Saccharomyces cerevisiae YGR035C, Uncharacterized protein YGR035C

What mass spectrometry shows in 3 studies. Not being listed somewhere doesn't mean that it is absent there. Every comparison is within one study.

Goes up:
nocodazole mitotic arrest (90 min) vs early S-phase (30 min) after release from G1 [W303 Saccharomyces cerevisiae cells synchronized in G1 with alpha factor and released]: 2.2-fold (n=3)

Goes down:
Su9 presequence-Mge1 vs native Mge1, both under PSD1 overexpression stress [whole-cell lysates of W303 yeast expressing V5-Pdr3]: 1.9-fold (n=3)

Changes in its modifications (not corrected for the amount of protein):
S17 phosphorylation (P53222): nocodazole mitotic arrest (90 min) vs early S-phase (30 min) after release from G1 [W303 Saccharomyces cerevisiae cells synchronized in G1 with alpha factor and released]: 1.9-fold higher (n=3)
S59 phosphorylation (P53222): nitrogen starvation vs exponential growth, wild type [Saccharomyces cerevisiae wild-type cells grown in synthetic dextrose complete medium]: 2.5-fold lower (n=6)
T8 phosphorylation (P53222): nitrogen starvation vs exponential growth, wild type [Saccharomyces cerevisiae wild-type cells grown in synthetic dextrose complete medium]: 3.5-fold higher (n=6)